**Cleavage and polyadenylation specificity factor subunit 7 (Cpsf7), Rattus norvegicus [Q5XI29]**

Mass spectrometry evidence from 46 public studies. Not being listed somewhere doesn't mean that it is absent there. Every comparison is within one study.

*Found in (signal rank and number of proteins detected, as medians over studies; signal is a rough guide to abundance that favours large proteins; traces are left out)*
R28 cells	no. 600 of 4200 (1 study)
INS-1 cells	no. 710 of 5000 (1 study)
cultured neuronal cells	no. 1100 of 6300 (1 study)
INS-1E cells	no. 1300 of 6300 (2 studies, 1200 to 1400)
cerebellum molecular layer	no. 1500 of 5100 (1 study)
thymus	no. 1300 of 3800 (1 study)
heart primordium	no. 1800 of 7200 (1 study)
primitive heart tube	no. 1900 of 7100 (1 study)
INS-1 832/13 cells	no. 1300 of 3200 (1 study)
PC12 cells	no. 1500 of 3700 (2 studies, 1100 to 1900)
spinal cord	no. 2000 of 6000 (2 studies)
cerebellar white matter	no. 1800 of 4900 (1 study)
atrial cardiomyocytes	no. 1900 of 4400 (1 study)
NR8383 cells	no. 2300 of 6000 (1 study)
bone marrow mesenchymal stromal cells	no. 2600 of 7300 (1 study)
astrocytes	no. 1900 of 3700 (1 study)
oligodendrocyte precursor cells	no. 1900 of 3400 (1 study)
cardiomyocytes	no. 2400 of 5500 (1 study)
liver	no. 2600 of 5900 (2 studies, 2300 to 2900)
testis	no. 1800 of 2900 (3 studies)
medial prefrontal cortex	no. 2400 of 4500 (1 study)
glomerulus	no. 2800 of 6200 (1 study)
kidney tubules	no. 2800 of 5900 (1 study)
kidney	no. 3000 of 6200 (2 studies, 2700 to 3200)
Sertoli cells	no. 2500 of 4400 (1 study)
spermatocytes	no. 2500 of 4300 (1 study)
lateral septum	no. 2400 of 3800 (1 study)
brain	no. 2200 of 3200 (1 study)
hippocampus	no. 3300 of 6800 (4 studies, 2400 to 4700)
neurointermediate lobe of pituitary	no. 3400 of 7400 (2 studies, 3400 to 3500)
lung	no. 3500 of 7600 (2 studies, 3300 to 3700)
heart left ventricle	no. 2600 of 3900 (1 study)
cortical neurons	no. 2800 of 4700 (1 study)
nucleus accumbens	no. 3300 of 5900 (2 studies, 3000 to 3700)
cerebral cortex	no. 2700 of 3900 (1 study)
spermatids	no. 2800 of 4200 (1 study)
heart	no. 3600 of 6500 (2 studies, 3400 to 3900)
frontal cortex	no. 4000 of 6700 (1 study)
right atrium	no. 3900 of 5700 (1 study)

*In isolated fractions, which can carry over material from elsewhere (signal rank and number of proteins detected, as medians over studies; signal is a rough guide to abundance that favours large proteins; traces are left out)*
INS-1E cells, nucleus	no. 520 of 9300 (1 study)
forebrain, nucleus	no. 190 of 850 (1 study)
INS-1E cells, membranes	no. 680 of 9300 (1 study)
NCI-H358 cells in decellularized lung scaffold, extracellular matrix extract (Homo sapiens with Rattus norvegicus)	no. 810 of 3000 (1 study)

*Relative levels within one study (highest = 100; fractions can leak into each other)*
testis 100, kidney 41, lung 36, skeletal muscle 36
fractions of INS-1E cells: nucleus 100, membranes 40, whole 17, cytoplasm 1

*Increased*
liver microsomal fraction of adult male Wistar rats; morphine (10 mg/kg daily, 10 days) vs saline control: 1.8-fold (n=3)

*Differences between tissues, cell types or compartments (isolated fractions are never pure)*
Rattus norvegicus INS-1E cells; cytoplasm vs total lysate: 21-fold lower (n=3)
Rattus norvegicus INS-1E cells; membrane fraction vs total lysate: 1.9-fold higher (n=3)
Rattus norvegicus INS-1E cells; nucleus vs total lysate: 5.3-fold higher (n=3)
Rattus norvegicus; testis vs kidney: 2.5-fold higher (n=4)